**Nppa (Natriuretic peptides A) in Mus musculus**

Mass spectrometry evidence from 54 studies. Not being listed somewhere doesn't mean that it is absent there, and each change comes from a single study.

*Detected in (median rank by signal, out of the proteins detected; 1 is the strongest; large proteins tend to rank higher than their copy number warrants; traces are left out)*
left atrium — rank 94 of 5300 (2 studies, 22 to 170)
right atrium — rank 100 of 5500 (2 studies, 22 to 180)
heart — rank 730 of 3700 (25 studies, middle half 270 to 1500)
heart left ventricle — rank 880 of 2900 (5 studies, 580 to 2600)
right ventricle — rank 1300 of 4900 (3 studies, 400 to 2100)
cardiomyocytes — rank 1500 of 5500 (1 study)
blood plasma — rank 1100 of 2400 (1 study)
lung — rank 2600 of 6300 (6 studies, 360 to 4900)
left ventricle — rank 2600 of 4900 (4 studies, 430 to 3700)
cardiac outflow tract — rank 3100 of 6200 (1 study)
lung tumor — rank 2700 of 4400 (1 study)
thoracic aorta — rank 4700 of 7900 (1 study)

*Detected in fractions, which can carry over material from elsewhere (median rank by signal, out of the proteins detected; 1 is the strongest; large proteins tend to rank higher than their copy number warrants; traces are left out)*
lung, nuclear extract — rank 460 of 7400 (1 study)
heart, mitochondria — rank 350 of 2000 (3 studies, 270 to 890)
heart, membranes — rank 1000 of 3800 (2 studies, 780 to 1200)

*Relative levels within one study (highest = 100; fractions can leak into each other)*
left atrium 100, right atrium 98, right ventricle 4, left ventricle 1

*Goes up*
heart tissue of mice; heterozygous Chchd10 mutant knock-in vs wild type: 2.2-fold (n=4)
mitochondria isolated from hearts of adult mice; TAC-induced heart failure vs sham: 4.3-fold (n=5)
heart tissue of adult mice; transverse aortic constriction (7 days) vs sham surgery (7 days): 2.9-fold (n=4)
heart tissue of mice; Barth syndrome model vs wild type, both given solvent: quantified only in Barth model (n=3)
NP-40 soluble fraction of left ventricles of 14-17 week old mice; Rbm20 P635L knock-in vs wild type: 2.8-fold (n=6)
NP-40 soluble fraction of left ventricles of 14-17 week old mice; Rbm20 R636Q knock-in vs wild type: 2.5-fold (n=6)
left ventricle of old male C57BL/6JArc mice; polypharmacy vs control, old males: quantified only in old male polypharmacy (n=7)

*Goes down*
ultrapure mitochondria isolated from hearts of 17-week-old mice; Ssbp1 knockout vs control: 4.2-fold (n=5)
hearts of C57BL/6J mice; Ant1 knockout vs wild type: 1.8-fold (n=3)
lung of adult C57BL/6J mice; bleomycin (21 days) vs PBS, in wild type: 1.4-fold (n=3)
lung of adult C57BL/6J mice; Adh5 knockout vs wild type, both bleomycin-treated: 1.6-fold (n=3)

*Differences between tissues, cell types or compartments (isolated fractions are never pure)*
heart tissue of mice; left atrium vs left ventricle: 57-fold higher (n=3)
heart tissue of mice; right atrium vs right ventricle: 16-fold higher (n=3)

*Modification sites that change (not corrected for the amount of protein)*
S127 phosphorylation (P05125): embryonic hearts of E13.5 mice; Dp1Tyb (three Dyrk1a copies) vs Dp1Tyb with Dyrk1a reduced to two copies: 2.6-fold higher (n=5)
S128 phosphorylation (P05125): embryonic hearts of E13.5 mice; Dp1Tyb (three Dyrk1a copies) vs Dp1Tyb with Dyrk1a reduced to two copies: 2.3-fold higher (n=5)